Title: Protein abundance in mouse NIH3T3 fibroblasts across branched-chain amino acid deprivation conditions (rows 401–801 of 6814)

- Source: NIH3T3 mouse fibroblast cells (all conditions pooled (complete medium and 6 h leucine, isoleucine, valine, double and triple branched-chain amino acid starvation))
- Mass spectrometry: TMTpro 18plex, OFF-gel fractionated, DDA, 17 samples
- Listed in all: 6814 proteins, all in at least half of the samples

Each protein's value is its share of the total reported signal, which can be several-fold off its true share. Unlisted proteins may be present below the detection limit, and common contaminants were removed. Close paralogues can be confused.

Umps (Uridine 5'-monophosphate synthase): 540 ppm; Dnm1l (Dynamin-1-like protein): 540 ppm; Idh2 (Isocitrate dehydrogenase [NADP], mitochondrial): 530 ppm; Septin11 (Septin-11): 530 ppm; Rab11b (Ras-related protein Rab-11B): 530 ppm; Bcap31 (B-cell receptor-associated protein 31): 530 ppm; Prpf19 (Pre-mRNA-processing factor 19): 530 ppm; Ctps1 (CTP synthase 1): 530 ppm; Phb1 (Prohibitin 1): 530 ppm; Usp5 (Ubiquitin carboxyl-terminal hydrolase 5): 530 ppm; Mcm3 (DNA replication licensing factor MCM3): 530 ppm; Eif3g (Eukaryotic translation initiation factor 3 subunit G): 530 ppm; Elob (Elongin-B): 530 ppm; Psip1 (PC4 and SFRS1-interacting protein): 530 ppm.
Cars1 (Cysteine--tRNA ligase, cytoplasmic): 520 ppm; Flii (Protein flightless-1 homolog): 520 ppm; Myl12a (Myosin, light chain 12A, regulatory, non-sarcomeric): 520 ppm; S100a10 (Protein S100-A10): 520 ppm; Ecpas (Proteasome adapter and scaffold protein ECM29): 520 ppm; Lman1 (Protein ERGIC-53): 520 ppm; Cavin2 (Caveolae-associated protein 2): 520 ppm; Arcn1 (Coatomer subunit delta): 520 ppm; Ruvbl2 (RuvB-like 2): 520 ppm; Fxr1 (RNA-binding protein FXR1): 520 ppm; Tjp2 (Tight junction protein ZO-2): 520 ppm; Rps27 (Small ribosomal subunit protein eS27): 520 ppm; Calu (Calumenin): 510 ppm; Smc3 (Structural maintenance of chromosomes protein 3): 510 ppm.
Rangap1 (Ran GTPase-activating protein 1): 510 ppm; Actc1 (Actin, alpha cardiac muscle 1): 510 ppm; Ddx23 (RNA helicase): 510 ppm; Idh3a (Isocitrate dehydrogenase): 510 ppm; Fscn1 (Fascin): 510 ppm; Huwe1 (E3 ubiquitin-protein ligase HUWE1): 510 ppm; Ppm1g (Protein phosphatase 1G): 510 ppm; Steap3 (Metalloreductase STEAP3): 510 ppm; Psmd3 (26S proteasome non-ATPase regulatory subunit 3): 510 ppm; Eif3i (Eukaryotic translation initiation factor 3 subunit I): 500 ppm; Itpr3 (Inositol 1,4,5-trisphosphate-gated calcium channel ITPR3): 500 ppm; Dnajc7 (DnaJ homolog subfamily C member 7): 500 ppm; Ipo9 (Importin-9): 500 ppm; Fkbp9 (Peptidyl-prolyl cis-trans isomerase FKBP9): 500 ppm.
Pla2g4a (Phospholipase A2): 500 ppm; Mcm7 (DNA replication licensing factor MCM7): 500 ppm; Pdcd11 (Protein RRP5 homolog): 500 ppm; Anxa6 (Annexin A6): 500 ppm; Dst (Dystonin): 500 ppm; Parp1 (Poly [ADP-ribose] polymerase): 500 ppm; Ddx46 (Probable ATP-dependent RNA helicase DDX46): 500 ppm; Epb41l2 (Band 4.1-like protein 2): 490 ppm; Vapa (Vesicle-associated membrane protein-associated protein A): 490 ppm; Smc1a (Structural maintenance of chromosomes protein 1A): 490 ppm; Rps19 (40S ribosomal protein S19): 490 ppm; Uso1 (General vesicular transport factor p115): 490 ppm; Tubb5 (Tubulin beta-5 chain): 490 ppm; Nup93 (Nuclear pore complex protein Nup93): 490 ppm.
Rpl27a (Large ribosomal subunit protein uL15): 490 ppm; Cd63 (CD63 antigen): 490 ppm; Ganab (Neutral alpha-glucosidase AB): 490 ppm; Rcc2 (Protein RCC2): 490 ppm; Capzb (F-actin-capping protein subunit beta): 490 ppm; Coro1c (Coronin-1C): 490 ppm; Farsb (Phenylalanine--tRNA ligase beta subunit): 490 ppm; Nop58 (Nucleolar protein 58): 480 ppm; Pitpna (Phosphatidylinositol transfer protein alpha isoform): 480 ppm; Psmc5 (26S proteasome regulatory subunit 8): 480 ppm; Eif4g2 (Eukaryotic translation initiation factor 4 gamma 2): 480 ppm; Trap1 (Heat shock protein 75 kDa, mitochondrial): 480 ppm; Rap1b (Ras-related protein Rap-1b): 480 ppm; Ppib (Peptidyl-prolyl cis-trans isomerase B): 480 ppm.
Dnaja2 (DnaJ homolog subfamily A member 2): 480 ppm; Rab7a (Ras-related protein Rab-7a): 480 ppm; Psmd13 (26S proteasome non-ATPase regulatory subunit 13): 470 ppm; Plaa (Phospholipase A-2-activating protein): 470 ppm; Hmga2 (High mobility group protein HMGI-C): 470 ppm; Pdha1 (Pyruvate dehydrogenase E1 component subunit alpha, somatic form, mitochondrial): 470 ppm; Rpl11 (Large ribosomal subunit protein uL5): 470 ppm; Rps16 (Small ribosomal subunit protein uS9): 470 ppm; Akr1a1 (Aldo-keto reductase family 1 member A1): 470 ppm; Capn2 (Calpain-2 catalytic subunit): 470 ppm; Nrdc (Nardilysin): 470 ppm; Atl3 (Atlastin-3): 470 ppm; Rdx (Radixin): 470 ppm; Cluh (Clustered mitochondria protein homolog): 470 ppm.
Septin7 (Septin): 470 ppm; Eftud2 (116 kDa U5 small nuclear ribonucleoprotein component): 470 ppm; Grpel1 (GrpE protein homolog 1, mitochondrial): 470 ppm; Nsf (Vesicle-fusing ATPase): 460 ppm; Nop2 (28S rRNA (cytosine-C(5))-methyltransferase): 460 ppm; Pfas (Phosphoribosylformylglycinamidine synthase): 460 ppm; Srrt (Serrate RNA effector molecule homolog): 460 ppm; Ube2l3 (Ubiquitin-conjugating enzyme E2 L3): 460 ppm; Vps35 (Vacuolar protein sorting-associated protein 35): 460 ppm; Sri (Sorcin): 460 ppm; Mfge8 (Lactadherin): 460 ppm; Rps8 (Small ribosomal subunit protein eS8): 460 ppm; Stt3a (Dolichyl-diphosphooligosaccharide--protein glycosyltransferase subunit STT3A): 460 ppm; Asns (Asparagine synthetase [glutamine-hydrolyzing]): 450 ppm.
Eif4a3 (Eukaryotic initiation factor 4A-III): 450 ppm; Mapk1 (Mitogen-activated protein kinase 1): 450 ppm; Upf1 (Regulator of nonsense transcripts 1): 450 ppm; Eif3j2 (Eukaryotic translation initiation factor 3 subunit J-B): 450 ppm; Fus (RNA-binding protein FUS): 450 ppm; Srrm2 (Serine/arginine repetitive matrix protein 2): 450 ppm; Fabp5 (Fatty acid-binding protein 5): 450 ppm; Ogdh (2-oxoglutarate dehydrogenase complex component E1): 440 ppm; Ssrp1 (FACT complex subunit SSRP1): 440 ppm; Pacsin2 (Protein kinase C and casein kinase substrate in neurons protein 2): 440 ppm; Psmd14 (26S proteasome non-ATPase regulatory subunit 14): 440 ppm; Pfn1 (Profilin-1): 440 ppm; Bzw2 (eIF5-mimic protein 1): 440 ppm; Eif2s3x (Eukaryotic translation initiation factor 2 subunit 3, X-linked): 440 ppm.
Tln2 (Talin-2): 440 ppm; Pgm1 (Phosphoglucomutase-1): 440 ppm; Mlkl (Mixed lineage kinase domain-like protein): 440 ppm; Me2 (NAD-dependent malic enzyme, mitochondrial): 440 ppm; Gps1 (COP9 signalosome complex subunit 1): 440 ppm; Man2a1 (Alpha-mannosidase 2): 440 ppm; Actr3 (Actin-related protein 3): 430 ppm; Cdv3 (Protein CDV3): 430 ppm; Dpysl2 (Dihydropyrimidinase-related protein 2): 430 ppm; Atp2b1 (Plasma membrane calcium-transporting ATPase 1): 430 ppm; Ide (Insulin-degrading enzyme): 430 ppm; Lta4h (Leukotriene A-4 hydrolase): 430 ppm; Ube2n (Ubiquitin-conjugating enzyme E2 N): 430 ppm; Bcat1 (Branched-chain-amino-acid aminotransferase, cytosolic): 430 ppm.
Psma6 (Proteasome subunit alpha type-6): 430 ppm; Cobll1 (Cordon-bleu protein-like 1): 430 ppm; Eif2s1 (Eukaryotic translation initiation factor 2 subunit 1): 430 ppm; Dbi (Acyl-CoA-binding protein): 420 ppm; Vapb (Vesicle-associated membrane protein-associated protein B): 420 ppm; Fbl (rRNA 2'-O-methyltransferase fibrillarin): 420 ppm; Hars1 (Histidine--tRNA ligase, cytoplasmic): 420 ppm; Set (Protein SET): 420 ppm; Heatr1 (HEAT repeat-containing protein 1): 420 ppm; Gfm1 (Elongation factor G, mitochondrial): 420 ppm; Nsun2 (RNA cytosine C(5)-methyltransferase NSUN2): 420 ppm; Psma5 (Proteasome subunit alpha type-5): 420 ppm; Elavl1 (ELAV-like protein 1): 420 ppm; Map4 (Microtubule-associated protein 4): 420 ppm.
Por (NADPH--cytochrome P450 reductase): 420 ppm; Ubr4 (E3 ubiquitin-protein ligase UBR4): 420 ppm; Cdc37 (Hsp90 co-chaperone Cdc37): 410 ppm; Smarcc2 (SWI/SNF complex subunit SMARCC2): 410 ppm; Slc25a4 (ADP/ATP translocase 1): 410 ppm; Oat (Ornithine aminotransferase, mitochondrial): 410 ppm; Rrp12 (RRP12-like protein): 410 ppm; Mcm5 (DNA replication licensing factor MCM5): 410 ppm; Vat1 (Synaptic vesicle membrane protein VAT-1 homolog): 410 ppm; Akr1b1 (Aldo-keto reductase family 1 member B1): 410 ppm; Srm (Spermidine synthase): 410 ppm; Afdn (Afadin): 410 ppm; Tcea1 (Transcription elongation factor A protein 1): 410 ppm; Bclaf1 (Bcl-2-associated transcription factor 1): 410 ppm.
Nsfl1c (NSFL1 cofactor p47): 410 ppm; Dpysl3 (Dihydropyrimidinase-related protein 3): 410 ppm; Srp54c (Signal recognition particle 54 kDa protein): 410 ppm; Myo1e (Unconventional myosin-Ie): 410 ppm; Txn (Thioredoxin): 410 ppm; Puf60 (Poly(U)-binding-splicing factor PUF60): 400 ppm; Utp20 (Small subunit processome component 20 homolog): 400 ppm; Snu13 (NHP2-like protein 1): 400 ppm; Nqo1 (NAD(P)H dehydrogenase [quinone] 1): 400 ppm; Tardbp (TAR DNA-binding protein 43): 400 ppm; Lima1 (LIM domain and actin-binding protein 1): 400 ppm; Prmt1 (Protein arginine N-methyltransferase 1): 400 ppm; Tpm1 (Tropomyosin alpha-1 chain): 400 ppm; Scpep1 (Retinoid-inducible serine carboxypeptidase): 400 ppm.
Dlst (Dihydrolipoyllysine-residue succinyltransferase component of 2-oxoglutarate dehydrogenase complex, mitochondrial): 400 ppm; Inf2 (Inverted formin-2): 400 ppm; Myef2 (Myelin expression factor 2): 400 ppm; Sae1 (SUMO-activating enzyme subunit 1): 390 ppm; Etfb (Electron transfer flavoprotein subunit beta): 390 ppm; Cnot1 (CCR4-NOT transcription complex subunit 1): 390 ppm; Rps15a (Small ribosomal subunit protein uS8): 390 ppm; Slc25a24 (Mitochondrial adenyl nucleotide antiporter SLC25A24): 390 ppm; Ftl1 (Ferritin): 390 ppm; Hat1 (Histone acetyltransferase type B catalytic subunit): 390 ppm; Epha2 (Ephrin type-A receptor 2): 390 ppm; Gart (Trifunctional purine biosynthetic protein adenosine-3): 390 ppm; Rpl35a (Large ribosomal subunit protein eL33): 390 ppm; Basp1 (Brain acid soluble protein 1): 390 ppm.
Clip1 (CAP-Gly domain-containing linker protein 1): 390 ppm; Mtrex (Exosome RNA helicase MTR4): 390 ppm; Cyfip1 (Cytoplasmic FMR1-interacting protein 1): 390 ppm; Aldh18a1 (Delta-1-pyrroline-5-carboxylate synthase): 390 ppm; Gm45713 (60S ribosomal protein L13a): 390 ppm; Acot9 (Acyl-coenzyme A thioesterase 9, mitochondrial): 390 ppm; Clta (Clathrin light chain): 380 ppm; Eif3f (Eukaryotic translation initiation factor 3 subunit F): 380 ppm; Xpnpep1 (Xaa-Pro aminopeptidase 1): 380 ppm; Ran (GTP-binding nuclear protein Ran): 380 ppm; Pdhb (Pyruvate dehydrogenase E1 component subunit beta, mitochondrial): 380 ppm; Mrto4 (mRNA turnover protein 4 homolog): 380 ppm; Caprin1 (Caprin-1): 380 ppm; Ubtf (Nucleolar transcription factor 1): 380 ppm.
Rab2a (Ras-related protein Rab-2A): 380 ppm; Psme3 (Proteasome activator complex subunit 3): 380 ppm; Atp5pd (ATP synthase peripheral stalk subunit d, mitochondrial): 380 ppm; Akap9 (A-kinase anchor protein 9): 380 ppm; Pds5b (Sister chromatid cohesion protein PDS5 homolog B): 380 ppm; Ahcyl1 (S-adenosylhomocysteine hydrolase-like protein 1): 380 ppm; U2af2 (Splicing factor U2AF 65 kDa subunit): 380 ppm; Atp5pb (ATP synthase peripheral stalk subunit b, mitochondrial): 380 ppm; Uba2 (SUMO-activating enzyme subunit 2): 380 ppm; Abcf1 (ATP-binding cassette sub-family F member 1): 380 ppm; Ppp1r12a (Protein phosphatase 1 regulatory subunit 12A): 380 ppm; Mta2 (Metastasis-associated protein MTA2): 370 ppm; Ezr (Ezrin): 370 ppm; Cox5a (Cytochrome c oxidase subunit 5A, mitochondrial): 370 ppm.
Hk2 (Hexokinase-2): 370 ppm; Prps1l3 (ribose-phosphate diphosphokinase): 370 ppm; Tsn (Translin): 370 ppm; Mat2a (S-adenosylmethionine synthase isoform type-2): 370 ppm; Psmb1 (Proteasome subunit beta type-1): 370 ppm; Hmgn5 (High mobility group nucleosome-binding domain-containing protein 5): 370 ppm; Lyar (Cell growth-regulating nucleolar protein): 370 ppm; Cul3 (Cullin-3): 370 ppm; Ap2m1 (AP-2 complex subunit mu): 370 ppm; Cops2 (COP9 signalosome complex subunit 2): 370 ppm; Dctn1 (Dynactin subunit 1): 360 ppm; Pdlim1 (PDZ and LIM domain protein 1): 360 ppm; Zmpste24 (CAAX prenyl protease 1 homolog): 360 ppm; Copg1 (Coatomer subunit gamma-1): 360 ppm.
Igf2bp3 (Insulin-like growth factor 2 mRNA-binding protein 3): 360 ppm; G3bp1 (Ras GTPase-activating protein-binding protein 1): 360 ppm; Fdps (Farnesyl pyrophosphate synthase): 360 ppm; Kpna3 (Importin subunit alpha-4): 360 ppm; Ptbp1 (Polypyrimidine tract-binding protein 1): 360 ppm; Eif3m (Eukaryotic translation initiation factor 3 subunit M): 360 ppm; Qars1 (Glutamine--tRNA ligase): 360 ppm; Dock7 (Dedicator of cytokinesis protein 7): 360 ppm; Cav1 (Caveolin-1): 360 ppm; Psma7 (Proteasome subunit alpha type-7): 360 ppm; Ppp1r7 (Protein phosphatase 1 regulatory subunit 7): 360 ppm; Thop1 (Thimet oligopeptidase): 360 ppm; Gtpbp4 (GTP-binding protein 4): 360 ppm; P4ha2 (procollagen-proline 4-dioxygenase): 360 ppm.
Sod1 (Superoxide dismutase [Cu-Zn]): 350 ppm; Baz1b (Tyrosine-protein kinase BAZ1B): 350 ppm; Atp5c1 (ATP synthase subunit gamma): 350 ppm; Eif3e (Eukaryotic translation initiation factor 3 subunit E): 350 ppm; Swap70 (Switch-associated protein 70): 350 ppm; Prpf3 (U4/U6 small nuclear ribonucleoprotein Prp3): 350 ppm; Atxn10 (Ataxin-10): 350 ppm; Nup205 (Nucleoporin 205): 350 ppm; Ctnnd1 (Catenin delta-1): 350 ppm; Hnrnph2 (Heterogeneous nuclear ribonucleoprotein H2): 350 ppm; Ruvbl1 (RuvB-like 1): 350 ppm; Psmb7 (Proteasome subunit beta type-7): 350 ppm; Larp1 (La-related protein 1): 350 ppm; Aimp2 (Aminoacyl tRNA synthase complex-interacting multifunctional protein 2): 350 ppm.
Slfn9 (Schlafen family member 9): 350 ppm; Rpl36a-ps1 (Ribosomal protein L36A, pseudogene 1): 350 ppm; Ftsj3 (pre-rRNA 2'-O-ribose RNA methyltransferase FTSJ3): 340 ppm; Arpc1b (Actin-related protein 2/3 complex subunit 1B): 340 ppm; Rrm1 (Ribonucleoside-diphosphate reductase large subunit): 340 ppm; Fh (Fumarate hydratase, mitochondrial): 340 ppm; Hip1r (Huntingtin-interacting protein 1-related protein): 340 ppm; Prpf40a (Pre-mRNA-processing factor 40 homolog A): 340 ppm; H2ax (Histone H2AX): 340 ppm; Idh1 (Isocitrate dehydrogenase [NADP] cytoplasmic): 340 ppm; Glg1 (Golgi apparatus protein 1): 340 ppm; Pabpc4 (Polyadenylate-binding protein): 340 ppm; Magohb (Protein mago nashi homolog 2): 340 ppm; Sf3a1 (Splicing factor 3A subunit 1): 340 ppm.
Nmt1 (Glycylpeptide N-tetradecanoyltransferase 1): 340 ppm; Aprt (Adenine phosphoribosyltransferase): 340 ppm; Rplp1 (Large ribosomal subunit protein P1): 340 ppm; Ddost (Dolichyl-diphosphooligosaccharide--protein glycosyltransferase 48 kDa subunit): 340 ppm; Rps25 (Small ribosomal subunit protein eS25): 340 ppm; Snrpa (U1 small nuclear ribonucleoprotein A): 340 ppm; Sf3a3 (Splicing factor 3A subunit 3): 340 ppm; Ncapd2 (Condensin complex subunit 1): 340 ppm; Picalm (Phosphatidylinositol-binding clathrin assembly protein): 340 ppm; Actr2 (Actin-related protein 2): 340 ppm; Acad9 (Complex I assembly factor ACAD9, mitochondrial): 340 ppm; Rps17 (Small ribosomal subunit protein eS17): 340 ppm; Ppp1cb (Serine/threonine-protein phosphatase PP1-beta catalytic subunit): 340 ppm; Psap (Prosaposin): 330 ppm.
Cops4 (COP9 signalosome complex subunit 4): 330 ppm; Rbm25 (RNA-binding protein 25): 330 ppm; Pafah1b1 (Platelet-activating factor acetylhydrolase IB subunit beta): 330 ppm; Ddx6 (Probable ATP-dependent RNA helicase DDX6): 330 ppm; Psmd8 (26S proteasome non-ATPase regulatory subunit 8): 330 ppm; Atxn2l (Ataxin-2-like protein): 330 ppm; Blvrb (Flavin reductase (NADPH)): 330 ppm; Adss2 (Adenylosuccinate synthetase isozyme 2): 330 ppm; Cltb (Clathrin light chain B): 330 ppm; Rab6a (Ras-related protein Rab-6A): 330 ppm; Erp29 (Endoplasmic reticulum resident protein 29): 330 ppm; Fn1 (Fibronectin): 330 ppm; Twf1 (Twinfilin-1): 330 ppm; Sap18b (Histone deacetylase complex subunit SAP18): 330 ppm.
Eif5 (Eukaryotic translation initiation factor 5): 330 ppm; Dlat (Dihydrolipoyllysine-residue acetyltransferase component of pyruvate dehydrogenase complex, mitochondrial): 330 ppm; Farsa (Phenylalanine--tRNA ligase alpha subunit): 330 ppm; Anln (Anillin): 330 ppm; Srp68 (Signal recognition particle subunit SRP68): 330 ppm; Erh (Enhancer of rudimentary homolog): 330 ppm; Cbx5 (Chromobox protein homolog 5): 320 ppm; Slc39a7 (Zinc transporter SLC39A7): 320 ppm; Ywhab (14-3-3 protein beta/alpha): 320 ppm; Stt3b (dolichyl-diphosphooligosaccharide--protein glycotransferase): 320 ppm; Ubap2l (Ubiquitin-associated protein 2-like): 320 ppm; Bub3 (Mitotic checkpoint protein BUB3): 320 ppm; Anxa4 (Annexin A4): 320 ppm; Sh3kbp1 (SH3 domain-containing kinase-binding protein 1): 320 ppm.
Fubp3 (Far upstream element (FUSE)-binding protein 3): 320 ppm; Nnt (NAD(P) transhydrogenase, mitochondrial): 320 ppm; Hnrnpa0 (Heterogeneous nuclear ribonucleoprotein A0): 320 ppm; Pnn (Pinin): 320 ppm; Atp5po (ATP synthase peripheral stalk subunit OSCP, mitochondrial): 320 ppm; Rab10 (Ras-related protein Rab-10): 320 ppm; Ranbp1 (Ran-specific GTPase-activating protein): 320 ppm; Ptgs2 (Prostaglandin G/H synthase 2): 320 ppm; Dnajc8 (DnaJ homolog subfamily C member 8): 320 ppm; Rps15 (Small ribosomal subunit protein uS19): 320 ppm; Uchl5 (Ubiquitin carboxyl-terminal hydrolase isozyme L5): 320 ppm; Tax1bp1 (Tax1-binding protein 1 homolog): 320 ppm; Srp72 (Signal recognition particle subunit SRP72): 320 ppm; Gja1 (Gap junction alpha-1 protein): 310 ppm.
Hdac1 (Histone deacetylase 1): 310 ppm; Msh2 (DNA mismatch repair protein Msh2): 310 ppm; Rps12 (40S ribosomal protein S12): 310 ppm; Rpl27 (Large ribosomal subunit protein eL27): 310 ppm; Acadvl (Very long-chain specific acyl-CoA dehydrogenase, mitochondrial): 310 ppm; Uqcrc2 (Cytochrome b-c1 complex subunit 2, mitochondrial): 310 ppm; Dkc1 (H/ACA ribonucleoprotein complex subunit DKC1): 310 ppm; Srsf2 (Serine/arginine-rich splicing factor 2): 310 ppm; Tuba4a (Tubulin alpha chain): 310 ppm; Fen1 (Flap endonuclease 1): 310 ppm; Larp4 (La-related protein 4): 310 ppm; Capg (Macrophage-capping protein): 310 ppm; Luc7l2 (Putative RNA-binding protein Luc7-like 2): 310 ppm; Colgalt1 (Procollagen galactosyltransferase 1): 310 ppm.
Vps26a (Vacuolar protein sorting-associated protein 26A): 310 ppm; Ddx17 (RNA helicase): 310 ppm; Pdlim5 (PDZ and LIM domain protein 5): 310 ppm; Sh3gl1 (Endophilin-A2): 310 ppm; Pfdn2 (Prefoldin subunit 2): 310 ppm; Me1 (NADP-dependent malic enzyme): 310 ppm; Ipo7 (Importin-7): 310 ppm; Eif2a (Eukaryotic translation initiation factor 2A): 310 ppm; Idh3b (Isocitrate dehydrogenase): 310 ppm; Ak2 (Adenylate kinase 2, mitochondrial): 300 ppm; Mtpn (Myotrophin): 300 ppm; Timm44 (Mitochondrial import inner membrane translocase subunit TIM44): 300 ppm; Txnrd1 (Thioredoxin reductase 1, cytoplasmic): 300 ppm; Tfg (TFG protein): 300 ppm.
Cnbp (CCHC-type zinc finger nucleic acid binding protein): 300 ppm; Tcerg1 (Transcription elongation regulator 1): 300 ppm; Mvp (Major vault protein): 300 ppm; Serpinb9b (R86): 300 ppm; Bsg (Basigin): 300 ppm; Adsl (Adenylosuccinate lyase): 300 ppm; Hspb8 (Heat shock protein beta-8): 300 ppm; Apex1 (DNA repair nuclease/redox regulator APEX1): 300 ppm; Ddx19a (ATP-dependent RNA helicase DDX19A): 300 ppm; Cox6c (Cytochrome c oxidase subunit 6C): 300 ppm; Rpl23 (Large ribosomal subunit protein uL14): 300 ppm; Bag3 (BAG family molecular chaperone regulator 3): 300 ppm; Ilf3 (Interleukin enhancer-binding factor 3): 300 ppm; Chchd3 (MICOS complex subunit Mic19): 300 ppm.
Clic4 (Chloride intracellular channel protein 4): 300 ppm; U2surp (U2 snRNP-associated SURP motif-containing protein): 300 ppm; Srsf5 (Serine/arginine-rich splicing factor 5): 300 ppm; Idi1 (Isopentenyl-diphosphate Delta-isomerase 1): 300 ppm; Spag9 (C-Jun-amino-terminal kinase-interacting protein 4): 300 ppm; Nucb1 (Nucleobindin-1): 300 ppm; Ptgr1 (Prostaglandin reductase 1): 300 ppm; Dsp (Desmoplakin): 300 ppm; Ncapg (Non-SMC condensin I complex, subunit G): 290 ppm; Hsd17b10 (17beta-hydroxysteroid dehydrogenase type 10/short chain L-3-hydroxyacyl-CoA dehydrogenase): 290 ppm; Slc25a13 (Electrogenic aspartate/glutamate antiporter SLC25A13, mitochondrial): 290 ppm; Ero1a (ERO1-like protein alpha): 290 ppm; Letm1 (Mitochondrial proton/calcium exchanger protein): 290 ppm; Acadl (Long-chain specific acyl-CoA dehydrogenase, mitochondrial): 290 ppm.
Tsfm (Elongation factor Ts, mitochondrial): 290 ppm; Esd (S-formylglutathione hydrolase): 290 ppm; Oxct1 (Succinyl-CoA:3-ketoacid coenzyme A transferase 1, mitochondrial): 290 ppm; Clint1 (Clathrin interactor 1): 290 ppm; Prpf6 (Pre-mRNA-processing factor 6): 290 ppm; Banf1 (Barrier-to-autointegration factor): 290 ppm; Aldh9a1 (4-trimethylaminobutyraldehyde dehydrogenase): 290 ppm; Nomo1 (BOS complex subunit NOMO1): 290 ppm; Nup50 (Nuclear pore complex protein Nup50): 290 ppm; Birc6 (Baculoviral IAP repeat-containing protein 6): 290 ppm; Rpl9 (Large ribosomal subunit protein uL6): 290 ppm; Skp1 (S-phase kinase-associated protein 1): 290 ppm; Atp5pf (ATP synthase peripheral stalk subunit F6, mitochondrial): 290 ppm; Slc2a1 (Solute carrier family 2, facilitated glucose transporter member 1): 290 ppm.
Glrx3 (Glutaredoxin-3): 280 ppm; Mesd (LRP chaperone MESD): 280 ppm; Ddx27 (Probable ATP-dependent RNA helicase DDX27): 280 ppm; Luc7l3 (Luc7-like protein 3): 280 ppm; Dld (Dihydrolipoyl dehydrogenase, mitochondrial): 280 ppm; Rps21 (Small ribosomal subunit protein eS21): 280 ppm; Plod3 (Multifunctional procollagen lysine hydroxylase and glycosyltransferase LH3): 280 ppm; Mia3 (Transport and Golgi organization protein 1 homolog): 280 ppm; Pebp1 (Phosphatidylethanolamine-binding protein 1): 280 ppm.